## Saccharomyces cerevisiae NAM8 Protein NAM8

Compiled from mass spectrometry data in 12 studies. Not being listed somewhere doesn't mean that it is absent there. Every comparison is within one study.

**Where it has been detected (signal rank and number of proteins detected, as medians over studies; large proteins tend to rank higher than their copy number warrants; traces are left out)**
* cultured cells: no. 2700 of 4000 (7 studies, 2200 to 3100)

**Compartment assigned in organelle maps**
* nucleus: yeast cells

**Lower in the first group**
* haploid Saccharomyces cerevisiae cells grown in SCD medium; prior heat shock vs no heat shock, 1 h glucose starvation with antimycin A: 1.9x (n=4)

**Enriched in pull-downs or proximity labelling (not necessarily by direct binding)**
* anti-HA pull-downs from Saccharomyces cerevisiae cell lysates; HA-PUB1 WT pull-down vs background control pull-down: 11x (n=5)
* TAP pull-downs from Saccharomyces cerevisiae BY4741 cells grown in YPD; Prp43-TAP pull-down vs untagged control pull-down: 6.6x (n=4)

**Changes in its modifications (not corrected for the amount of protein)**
* S2 phosphorylation (Q00539): Saccharomyces cerevisiae wild-type cells grown in synthetic dextrose complete medium; nitrogen starvation vs exponential growth, wild type: 2.2x lower (n=6)
* S275 phosphorylation (Q00539): Saccharomyces cerevisiae cells grown in synthetic dextrose complete medium; rapamycin for 1 h vs untreated, in npr1 deletion cells: 1.9x lower (n=3)
* S275 phosphorylation (Q00539): Saccharomyces cerevisiae wild-type cells grown in synthetic dextrose complete medium; nitrogen starvation vs exponential growth, wild type: 4x lower (n=6)